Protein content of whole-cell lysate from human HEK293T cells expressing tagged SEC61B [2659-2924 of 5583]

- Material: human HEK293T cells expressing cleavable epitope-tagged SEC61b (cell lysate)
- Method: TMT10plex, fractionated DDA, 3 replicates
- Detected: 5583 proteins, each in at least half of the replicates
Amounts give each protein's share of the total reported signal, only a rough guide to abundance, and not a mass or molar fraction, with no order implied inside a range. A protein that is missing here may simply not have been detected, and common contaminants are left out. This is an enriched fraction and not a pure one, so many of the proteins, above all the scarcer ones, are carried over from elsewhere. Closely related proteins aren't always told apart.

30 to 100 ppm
- AAR2, Protein AAR2 homolog
- ABCB7, Iron-sulfur clusters transporter ABCB7, mitochondrial — known location: mitochondrion
- ABLIM1, Actin-binding LIM protein 1 — known location: cytoplasm and cytoskeleton
- ACBD3, Golgi resident protein GCP60 — known location: Golgi and mitochondrion
- ACOT8, Acyl-coenzyme A thioesterase 8 — known location: peroxisome
- ACOX1, Peroxisomal acyl-coenzyme A oxidase 1 — known location: peroxisome
- ACTR1B, Beta-centractin — known location: cytoplasm and cytoskeleton
- AGTPBP1, Cytosolic carboxypeptidase 1 — known location: cytoplasm and cytosol
- AIP, AH receptor-interacting protein — known location: cytoplasm
- AMBRA1, Activating molecule in BECN1-regulated autophagy protein 1 — known location: endoplasmic reticulum and cytoplasm
- AMOTL2, Angiomotin-like protein 2 — known location: recycling endosome and cytoplasm
- ANAPC7, Anaphase-promoting complex subunit 7 — known location: cytoplasm and cytoskeleton
- ANKFY1, Rabankyrin-5 — known location: cytoplasm and endosome membrane
- ANKS1A, Ankyrin repeat and SAM domain-containing protein 1A — known location: cytoplasm and cell projection
- ARAP1, Arf-GAP with Rho-GAP domain, ANK repeat and PH domain-containing protein 1 — known location: cytoplasm and Golgi
- ARHGAP21, Rho GTPase-activating protein 21 — known location: Golgi and cell junction
- ARID4B, AT-rich interactive domain-containing protein 4B — known location: nucleus and cytoplasm
- ARIH1, E3 ubiquitin-protein ligase ARIH1 — known location: cytoplasm and nucleus
- ARPC1B, Actin-related protein 2/3 complex subunit 1B — known location: cytoplasm and cytoskeleton
- ATP6V0A2, V-type proton ATPase 116 kDa subunit a 2 — known location: cell membrane and endosome membrane
- ATRN, Attractin — known location: cell membrane and secreted
- B4GAT1, Beta-1,4-glucuronyltransferase 1 — known location: Golgi
- BCKDHA, 2-oxoisovalerate dehydrogenase subunit alpha, mitochondrial — known location: mitochondrion
- BLVRA, Biliverdin reductase A — known location: cytoplasm and cytosol
- BOLA3, BolA-like protein 3 — known location: mitochondrion
- BRIP1, Fanconi anemia group J protein — known location: nucleus and cytoplasm
- BTF3L4, Transcription factor BTF3 homolog 4
- BUD23, 18S rRNA (guanine-N(7))-methyltransferase — known location: nucleus and nucleoplasm
- CAB39, Calcium-binding protein 39 — known location: cytoplasm
- CARS1, Cysteine--tRNA ligase, cytoplasmic — known location: cytoplasm
- CCDC6, Coiled-coil domain-containing protein 6 — known location: cytoplasm and cytoskeleton
- CDC34, Ubiquitin-conjugating enzyme E2 R1 — known location: cytoplasm and nucleus
- CDKN2AIP, CDKN2A-interacting protein — known location: nucleus and nucleoplasm
- CECR2, Chromatin remodeling regulator CECR2 — known location: nucleus
- CENPC, Centromere protein C — known location: nucleus and chromosome
- CEP112, Centrosomal protein of 112 kDa — known location: cytoplasm and cytoskeleton
- CEP128, Centrosomal protein of 128 kDa — known location: cytoplasm and cytoskeleton
- CEP350, Centrosome-associated protein 350 — known location: cytoplasm and cytoskeleton
- CHD1L, Chromodomain-helicase-DNA-binding protein 1-like — known location: nucleus and chromosome
- CLNS1A, Methylosome subunit pICln — known location: cytoplasm and cytosol
- CMAS, N-acylneuraminate cytidylyltransferase — known location: nucleus
- COG3, Conserved oligomeric Golgi complex subunit 3 — known location: Golgi
- COL18A1, Collagen alpha-1(XVIII) chain — known location: secreted and extracellular space
- COL6A1, Collagen alpha-1(VI) chain — known location: secreted and extracellular space
- COPS7A, COP9 signalosome complex subunit 7a — known location: cytoplasm and nucleus
- CPS1, Carbamoyl-phosphate synthase [ammonia], mitochondrial — known location: mitochondrion and nucleus
- CTIF, CBP80/20-dependent translation initiation factor — known location: cytoplasm and perinuclear region
- CYB5R1, NADH-cytochrome b5 reductase 1 — known location: membrane
- DCAF12, DDB1- and CUL4-associated factor 12 — known location: cytoplasm and cytoskeleton
- DCAF7, DDB1- and CUL4-associated factor 7 — known location: cytoplasm and nucleus
- DCAKD, Dephospho-CoA kinase domain-containing protein
- DCTN3, Dynactin subunit 3 — known location: cytoplasm and cytoskeleton
- DCXR, L-xylulose reductase — known location: membrane
- DDRGK1, DDRGK domain-containing protein 1 — known location: endoplasmic reticulum
- DDX11L8, Putative ATP-dependent DNA helicase DDX11-like protein 8 — known location: nucleus and nucleolus
- DDX55, ATP-dependent RNA helicase DDX55 — known location: nucleus and nucleoplasm
- DERA, Deoxyribose-phosphate aldolase — known location: cytoplasm and cytoplasmic granule
- DHTKD1, 2-oxoadipate dehydrogenase complex component E1 — known location: mitochondrion
- DNAJB4, DnaJ homolog subfamily B member 4 — known location: cytoplasm and cell membrane
- DNAJB5, DnaJ homolog subfamily B member 5
- DNAJC17, DnaJ homolog subfamily C member 17 — known location: cytoplasm and nucleus
- DOCK1, Dedicator of cytokinesis protein 1 — known location: cytoplasm and membrane
- DRG2, Developmentally-regulated GTP-binding protein 2 — known location: nucleus and cytoplasm
- DTD1, D-aminoacyl-tRNA deacylase 1 — known location: nucleus and cytoplasm
- EEF2K, Eukaryotic elongation factor 2 kinase
- EHBP1, EH domain-binding protein 1 — known location: cytoplasm and membrane
- EIF4ENIF1, Eukaryotic translation initiation factor 4E transporter — known location: cytoplasm and p-body
- EIF6, Eukaryotic translation initiation factor 6 — known location: cytoplasm and nucleus
- ELMO2, Engulfment and cell motility protein 2 — known location: cytoplasm and cytosol
- ELOC, Elongin-C — known location: nucleus
- EML4, Echinoderm microtubule-associated protein-like 4 — known location: cytoplasm and cytoskeleton
- ERBIN, Erbin — known location: cell junction and hemidesmosome
- ERC1, ELKS/Rab6-interacting/CAST family member 1 — known location: cytoplasm and cytoskeleton
- ERO1B, ERO1-like protein beta — known location: endoplasmic reticulum
- EXOC1, Exocyst complex component 1 — known location: midbody and midbody ring
- EXOC8, Exocyst complex component 8 — known location: cytoplasm and perinuclear region
- EXOSC4, Exosome complex component RRP41 — known location: cytoplasm and nucleus
- FAM50A, Protein FAM50A — known location: nucleus
- FAM76B, Protein FAM76B — known location: nucleus
- FANCE, Fanconi anemia group E protein — known location: nucleus
- FBXW11, F-box/WD repeat-containing protein 11 — known location: cytoplasm and nucleus
- FKBP3, Peptidyl-prolyl cis-trans isomerase FKBP3 — known location: nucleus
- FNDC3A, Fibronectin type-III domain-containing protein 3A — known location: Golgi
- FRA10AC1, Protein FRA10AC1 — known location: nucleus
- GCDH, Glutaryl-CoA dehydrogenase, mitochondrial — known location: mitochondrion
- GGA2, ADP-ribosylation factor-binding protein GGA2 — known location: Golgi and endosome membrane
- GHDC, GH3 domain-containing protein — known location: endoplasmic reticulum and nucleus
- GINS4, DNA replication complex GINS protein SLD5 — known location: nucleus and chromosome
- GNB1, Guanine nucleotide-binding protein G(I)/G(S)/G(T) subunit beta-1
- GPN1, GPN-loop GTPase 1 — known location: cytoplasm and nucleus
- GRAMD1C, Protein Aster-C — known location: endoplasmic reticulum and cell membrane
- HEATR5A, HEAT repeat-containing protein 5A
- HINT1, Adenosine 5'-monophosphoramidase HINT1 — known location: cytoplasm and nucleus
- HIP1R, Huntingtin-interacting protein 1-related protein — known location: cytoplasm and perinuclear region
- HLA-C, HLA class I histocompatibility antigen, C alpha chain — known location: cell membrane and endoplasmic reticulum
- HLCS, Biotin--protein ligase — known location: cytoplasm and mitochondrion
- HMGA2, High mobility group protein HMGI-C — known location: nucleus
- HS2ST1, Heparan sulfate 2-O-sulfotransferase 1 — known location: Golgi
- ICE1, Little elongation complex subunit 1 — known location: nucleus and cajal body
- IDH2, Isocitrate dehydrogenase [NADP], mitochondrial — known location: mitochondrion
- IFIT5, Interferon-induced protein with tetratricopeptide repeats 5 — known location: cell projection and ruffle membrane
- IFT46, Intraflagellar transport protein 46 homolog — known location: cytoplasm and cytoskeleton
- IGSF8, Immunoglobulin superfamily member 8 — known location: cell membrane
- INTS13, Integrator complex subunit 13 — known location: nucleus and cytoplasm
- INTS4, Integrator complex subunit 4 — known location: nucleus and cytoplasm
- IQGAP3, Ras GTPase-activating-like protein IQGAP3
- IRF2BP2, Interferon regulatory factor 2-binding protein 2 — known location: cytoplasm and nucleus
- IST1, IST1 homolog — known location: cytoplasmic vesicle and cytoplasm
- ISYNA1, Inositol-3-phosphate synthase 1 — known location: cytoplasm
- ITCH, E3 ubiquitin-protein ligase Itchy homolog — known location: cell membrane and cytoplasm
- KANK2, KN motif and ankyrin repeat domain-containing protein 2 — known location: cytoplasm and mitochondrion
- KAT6A, Histone acetyltransferase KAT6A — known location: nucleus and nucleolus
- KATNA1, Katanin p60 ATPase-containing subunit A1 — known location: cytoplasm and midbody
- KIF17, Kinesin-like protein KIF17 — known location: cytoplasm and cytoskeleton
- KIFAP3, Kinesin-associated protein 3
- KNL1, Outer kinetochore KNL1 complex subunit KNL1 — known location: nucleus and chromosome
- KRAS, GTPase KRas — known location: cell membrane and endomembrane system
- LAMB2, Laminin subunit beta-2 — known location: secreted and extracellular space
- LAMTOR1, Ragulator complex protein LAMTOR1 — known location: lysosome and late endosome membrane
- LAMTOR2, Ragulator complex protein LAMTOR2 — known location: late endosome membrane and lysosome
- LAMTOR4, Ragulator complex protein LAMTOR4 — known location: lysosome
- LASP1, LIM and SH3 domain protein 1 — known location: cytoplasm and cell cortex
- LCMT1, Leucine carboxyl methyltransferase 1
- LEMD3, Inner nuclear membrane protein Man1 — known location: nucleus
- LIG1, DNA ligase 1 — known location: nucleus
- LLGL1, Lethal(2) giant larvae protein homolog 1 — known location: early endosome membrane and Golgi
- LRRC41, Leucine-rich repeat-containing protein 41
- LSM6, U6 snRNA-associated Sm-like protein LSm6 — known location: cytoplasm and nucleus
- LZTFL1, Leucine zipper transcription factor-like protein 1 — known location: cytoplasm
- MAN2B1, Lysosomal alpha-mannosidase — known location: lysosome
- MAPK3, Mitogen-activated protein kinase 3 — known location: cytoplasm and nucleus
- MARK3, MAP/microtubule affinity-regulating kinase 3 — known location: cell membrane and cell projection
- MED14, Mediator of RNA polymerase II transcription subunit 14 — known location: nucleus
- MED17, Mediator of RNA polymerase II transcription subunit 17 — known location: nucleus
- METTL2A, tRNA N(3)-cytidine methyltransferase METTL2A — known location: cytoplasm
- METTL2B, tRNA N(3)-cytidine methyltransferase METTL2B — known location: cytoplasm
- METTL3, N(6)-adenosine-methyltransferase catalytic subunit METTL3 — known location: nucleus and cytoplasm
- METTL6, tRNA N(3)-cytidine methyltransferase METTL6 — known location: cytoplasm and nucleus
- MGAT1, Alpha-1,3-mannosyl-glycoprotein 2-beta-N-acetylglucosaminyltransferase — known location: Golgi and cytoplasm
- MRPL15, Large ribosomal subunit protein uL15m — known location: mitochondrion
- MRPL40, Large ribosomal subunit protein mL40 — known location: mitochondrion
- MRPL45, Large ribosomal subunit protein mL45 — known location: mitochondrion
- MRPL58, Large ribosomal subunit protein mL62 — known location: mitochondrion
- MRPS30, Large ribosomal subunit protein mL65 — known location: mitochondrion
- MTARC1, Mitochondrial amidoxime-reducing component 1 — known location: mitochondrion and membrane
- MYG1, MYG1 exonuclease — known location: nucleus and nucleoplasm
- NADK2, NAD kinase 2, mitochondrial — known location: mitochondrion
- NAXE, NAD(P)H-hydrate epimerase — known location: mitochondrion and secreted
- NDFIP2, NEDD4 family-interacting protein 2 — known location: endosome membrane and Golgi
- NDRG3, Protein NDRG3
- NDUFAB1, Acyl carrier protein, mitochondrial — known location: mitochondrion
- NDUFS2, NADH dehydrogenase [ubiquinone] iron-sulfur protein 2, mitochondrial — known location: mitochondrion
- NDUFS4, NADH dehydrogenase [ubiquinone] iron-sulfur protein 4, mitochondrial — known location: mitochondrion
- NELFE, Negative elongation factor E — known location: nucleus and chromosome
- NF1, Neurofibromin — known location: nucleus and nucleolus
- NFKB2, Nuclear factor NF-kappa-B p100 subunit — known location: nucleus and cytoplasm
- NID1, Nidogen-1 — known location: secreted and extracellular space
- NME4, Nucleoside diphosphate kinase, mitochondrial — known location: mitochondrion
- NOL8, Nucleolar protein 8 — known location: nucleus and nucleolus
- NOSIP, Nitric oxide synthase-interacting protein — known location: cytoplasm and nucleus
- NUDCD3, NudC domain-containing protein 3
- NUDT12, NAD-capped RNA hydrolase NUDT12 — known location: cytoplasm and peroxisome
- NUDT16L1, Tudor-interacting repair regulator protein — known location: nucleus
- NUP58, Nucleoporin p58/p45 — known location: nucleus and nuclear pore complex
- NUP85, Nuclear pore complex protein Nup85 — known location: nucleus and nuclear pore complex
- PARD3, Partitioning defective 3 homolog — known location: cytoplasm and endomembrane system
- PARN, Poly(A)-specific ribonuclease PARN — known location: nucleus and cytoplasm
- PBK, Lymphokine-activated killer T-cell-originated protein kinase
- PDXDC1, Pyridoxal-dependent decarboxylase domain-containing protein 1
- PEX16, Peroxisomal membrane protein PEX16 — known location: peroxisome
- PGLS, 6-phosphogluconolactonase — known location: cytoplasm
- PI4K2A, Phosphatidylinositol 4-kinase type 2-alpha — known location: Golgi and membrane raft
- PIGS, GPI-anchor transamidase component PIGS — known location: endoplasmic reticulum
- PIP5K1A, Phosphatidylinositol 4-phosphate 5-kinase type-1 alpha — known location: cell membrane and cytoplasm
- PKMYT1, Membrane-associated tyrosine- and threonine-specific cdc2-inhibitory kinase — known location: endoplasmic reticulum and Golgi
- PLCB1, 1-phosphatidylinositol 4,5-bisphosphate phosphodiesterase beta-1 — known location: nucleus and cytoplasm
- PLCB3, 1-phosphatidylinositol 4,5-bisphosphate phosphodiesterase beta-3 — known location: cytoplasm and membrane
- PLD3, 5'-3' exonuclease PLD3 — known location: endoplasmic reticulum and lysosome
- PLOD2, Procollagen-lysine,2-oxoglutarate 5-dioxygenase 2 — known location: rough endoplasmic reticulum membrane
- PML, Protein PML — known location: nucleus and nucleoplasm
- POLG, DNA polymerase subunit gamma-1 — known location: mitochondrion
- POLR3C, DNA-directed RNA polymerase III subunit RPC3 — known location: nucleus
- POM121, Nuclear envelope pore membrane protein POM 121 — known location: nucleus and nuclear pore complex
- POU2F1, POU domain, class 2, transcription factor 1 — known location: nucleus
- PPWD1, Peptidylprolyl isomerase domain and WD repeat-containing protein 1 — known location: nucleus
- PRDM2, PR domain zinc finger protein 2 — known location: nucleus
- PTPN2, Tyrosine-protein phosphatase non-receptor type 2 — known location: endoplasmic reticulum and nucleus
- PWWP2A, PWWP domain-containing protein 2A — known location: nucleus
- QNG1, Queuosine 5'-phosphate N-glycosylase/hydrolase
- RAB12, Ras-related protein Rab-12 — known location: recycling endosome membrane and lysosome
- RAB27A, Ras-related protein Rab-27A — known location: membrane and melanosome
- RADIL, Ras-associating and dilute domain-containing protein
- RANBP10, Ran-binding protein 10 — known location: cytoplasm and cytosol
- RAPH1, Ras-associated and pleckstrin homology domains-containing protein 1 — known location: cell membrane and cell projection
- RBBP5, Retinoblastoma-binding protein 5 — known location: nucleus
- RBM27, RNA-binding protein 27 — known location: cytoplasm and nucleus
- RBM42, RNA-binding protein 42 — known location: nucleus and cytoplasm
- REEP4, Receptor expression-enhancing protein 4 — known location: endoplasmic reticulum
- RELCH, RAB11-binding protein RELCH — known location: recycling endosome and Golgi
- RFC4, Replication factor C subunit 4 — known location: nucleus
- RIOK1, Serine/threonine-protein kinase RIO1 — known location: cytoplasm and cytosol
- RIOK2, Serine/threonine-protein kinase RIO2 — known location: cytoplasm
- RNF214, RING finger protein 214
- RNH1, Ribonuclease inhibitor — known location: cytoplasm and nucleus
- RPAP2, Putative RNA polymerase II subunit B1 CTD phosphatase RPAP2 — known location: cytoplasm and nucleus
- RRAGD, Ras-related GTP-binding protein D — known location: cytoplasm and nucleus
- RTCA, RNA 3'-terminal phosphate cyclase — known location: nucleus and nucleoplasm
- RUFY2, RUN and FYVE domain-containing protein 2 — known location: nucleus
- RWDD4, RWD domain-containing protein 4
- SACS, Sacsin — known location: cytoplasm
- SCAF11, Protein SCAF11 — known location: nucleus
- SCO2, Protein SCO2 homolog, mitochondrial — known location: mitochondrion
- SETDB1, Histone-lysine N-methyltransferase SETDB1 — known location: nucleus and cytoplasm
- SH3PXD2B, SH3 and PX domain-containing protein 2B — known location: cytoplasm and cell projection
- SIRT1, NAD-dependent protein deacetylase sirtuin-1 — known location: nucleus and pml body
- SLC16A10, Monocarboxylate transporter 10 — known location: cell membrane and basolateral cell membrane
- SLC20A1, Sodium-dependent phosphate transporter 1 — known location: cell membrane
- SLC39A6, Zinc transporter ZIP6 — known location: cell membrane and cell projection
- SMARCA2, SWI/SNF-related matrix-associated actin-dependent regulator of chromatin subfamily A member 2 — known location: nucleus
- SMARCB1, SWI/SNF-related matrix-associated actin-dependent regulator of chromatin subfamily B member 1 — known location: nucleus
- SMARCD1, SWI/SNF-related matrix-associated actin-dependent regulator of chromatin subfamily D member 1 — known location: nucleus
- SNX15, Sorting nexin-15 — known location: cytoplasm and membrane
- SOAT1, Sterol O-acyltransferase 1 — known location: endoplasmic reticulum
- SRBD1, S1 RNA-binding domain-containing protein 1
- SRFBP1, Serum response factor-binding protein 1 — known location: cytoplasm and perinuclear region
- SRI, Sorcin — known location: cytoplasm and sarcoplasmic reticulum membrane
- SRRM1, Serine/arginine repetitive matrix protein 1 — known location: nucleus
- STAG1, Cohesin subunit SA-1 — known location: nucleus and chromosome
- STAT1, Signal transducer and activator of transcription 1-alpha/beta — known location: cytoplasm and nucleus
- SULF2, Extracellular sulfatase Sulf-2 — known location: endoplasmic reticulum and Golgi
- SYNE1, Nesprin-1 — known location: nucleus and cytoplasm
- TAF6L, TAF6-like RNA polymerase II p300/CBP-associated factor-associated factor 65 kDa subunit 6L — known location: nucleus
- TBC1D15, TBC1 domain family member 15 — known location: cytoplasm
- TCF25, Ribosome quality control complex subunit TCF25 — known location: nucleus and cytoplasm
- THEM6, Protein THEM6 — known location: secreted
- TJAP1, Tight junction-associated protein 1 — known location: Golgi and cell junction
- TLE1, Transducin-like enhancer protein 1 — known location: nucleus
- TMEM33, Transmembrane protein 33 — known location: endoplasmic reticulum and melanosome
- TOMM34, Mitochondrial import receptor subunit TOM34 — known location: cytoplasm and mitochondrion
- TRABD, TraB domain-containing protein
- TRAFD1, TRAF-type zinc finger domain-containing protein 1
- TRDN, Triadin — known location: cell membrane and sarcoplasmic reticulum membrane
- TRMT1, tRNA (guanine(26)-N(2))-dimethyltransferase — known location: mitochondrion and nucleus
- TSEN54, tRNA-splicing endonuclease subunit Sen54 — known location: nucleus and nucleolus
- TXNDC17, Thioredoxin domain-containing protein 17 — known location: cytoplasm
- TXNL1, Thioredoxin-like protein 1 — known location: cytoplasm and nucleus
- UBA5, Ubiquitin-like modifier-activating enzyme 5 — known location: cytoplasm and nucleus
- UBE2G2, Ubiquitin-conjugating enzyme E2 G2 — known location: endoplasmic reticulum and lipid droplet
- UBR5, E3 ubiquitin-protein ligase UBR5 — known location: nucleus and cytoplasm
- UROD, Uroporphyrinogen decarboxylase — known location: cytoplasm and cytosol
- USP16, Ubiquitin carboxyl-terminal hydrolase 16 — known location: nucleus and cytoplasm
- USP24, Ubiquitin carboxyl-terminal hydrolase 24
- VANGL1, Vang-like protein 1 — known location: cell membrane
- VCAN, Versican core protein — known location: secreted and extracellular space
- VPS4B, Vacuolar protein sorting-associated protein 4B — known location: late endosome membrane
- WASHC4, WASH complex subunit 4 — known location: early endosome
- WDR74, WD repeat-containing protein 74 — known location: nucleus and nucleolus
- XPO7, Exportin-7 — known location: cytoplasm and nucleus
- YIPF5, Protein YIPF5 — known location: endoplasmic reticulum and Golgi
- YY1, Transcriptional repressor protein YY1 — known location: nucleus
- ZC3H4, Zinc finger CCCH domain-containing protein 4 — known location: chromosome
- ZC3H7A, Zinc finger CCCH domain-containing protein 7A — known location: nucleus
- ZMYM3, Zinc finger MYM-type protein 3 — known location: nucleus
- ZNF277, Zinc finger protein 277 — known location: nucleus
- ZNF281, Zinc finger protein 281 — known location: nucleus
- ZNRD2, Protein ZNRD2 — known location: cytoplasm